OSBP, Oxysterol-binding protein, Bos taurus

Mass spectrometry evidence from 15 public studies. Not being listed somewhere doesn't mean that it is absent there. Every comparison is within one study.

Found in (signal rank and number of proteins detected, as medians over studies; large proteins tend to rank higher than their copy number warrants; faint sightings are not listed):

- anterior pituitary | #630 of 3800 (1 study)
- kidney | #950 of 5200 (1 study)
- arcuate nucleus | #890 of 4300 (1 study)
- milk somatic cells | #710 of 1500 (1 study)
- peripheral blood lymphocytes | #850 of 1900 (1 study)
- testis | #1300 of 4400 (1 study)
- embryo | #880 of 1700 (1 study)
- submandibular gland | #1200 of 3100 (1 study)
- MDBK cells | #1200 of 3100 (1 study)
- MDBK cells (Bos taurus with Caprine alphaherpesvirus 1) | #1300 of 3100 (1 study)
- myoblasts | #1600 of 4800 (1 study)
- rumen epithelium | #1400 of 3000 (1 study)
- 4-6 cell embryo | #1000 of 1600 (1 study)
- 8-12 cell embryo | #1100 of 1600 (1 study)
- corpus luteum | #1200 of 1700 (1 study)
- granulosa cells | #1900 of 4100 (1 study)
- blastocyst | #1600 of 2300 (1 study)